**N4BP2L1, NEDD4-binding protein 2-like 1, Homo sapiens**

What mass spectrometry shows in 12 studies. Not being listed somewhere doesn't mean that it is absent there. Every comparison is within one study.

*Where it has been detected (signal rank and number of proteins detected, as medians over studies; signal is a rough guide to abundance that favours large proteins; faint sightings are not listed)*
SEM cells; no. 1100 of 8100 (1 study)
Merkel cell carcinoma xenograft tumor (Homo sapiens with Mus musculus); no. 5400 of 11000 (1 study)
MEG-01 cells; no. 4600 of 7400 (1 study)
leukemic stem/progenitor cells; no. 5100 of 7800 (1 study)
CD4+ T cells; no. 5100 of 7700 (1 study)
mobilized peripheral blood CD34+ cells; no. 5500 of 8300 (1 study)

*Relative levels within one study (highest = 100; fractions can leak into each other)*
380 cells 100, COG-LL-394h cells 91, Kasumi-10 cells 79, NALL-1 cells 75, down to MN-60 cells 25

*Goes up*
human MM.1S multiple myeloma cells | palbociclib (24 h) vs DMSO | 1.4-fold (n=2)
human MM1.S multiple myeloma cells | dexamethasone vs solvent control | 2-fold (n=4)
human MM1.S multiple myeloma cells | dexamethasone plus spironolactone 10 µM vs solvent control | 2.7-fold (n=4)
human MOLM-14 acute myeloid leukemia cells | 100 nM crenolanib vs DMSO control | 1.5-fold (n=3)
human MOLM-14 acute myeloid leukemia cells | crenolanib plus HPI-1 combination vs DMSO control | 1.3-fold (n=3)

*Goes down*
primary B cells isolated from human peripheral blood and cultured | EBV infection (4 days) vs uninfected | 2-fold (n=3)
H9 human embryonic stem cells differentiating into induced neurons by NGN2 induction | day 4 vs day 0 of neuronal differentiation | 1.4-fold (n=2)
H9 human embryonic stem cells differentiating into induced neurons by NGN2 induction | day 6 vs day 0 of neuronal differentiation | 1.4-fold (n=2)
H9 human embryonic stem cells differentiating into induced neurons by NGN2 induction | day 8 vs day 0 of neuronal differentiation | 1.8-fold (n=2)
H9 human embryonic stem cells differentiating into induced neurons by NGN2 induction | day 10 vs day 0 of neuronal differentiation | 2.1-fold (n=2)
H9 human embryonic stem cells differentiating into induced neurons by NGN2 induction | day 12 vs day 0 of neuronal differentiation | 1.8-fold (n=2)

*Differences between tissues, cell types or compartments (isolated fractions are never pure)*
Homo sapiens CD4+ T cells | nucleus vs cytosol, resting cells | 2.2-fold higher (n=3)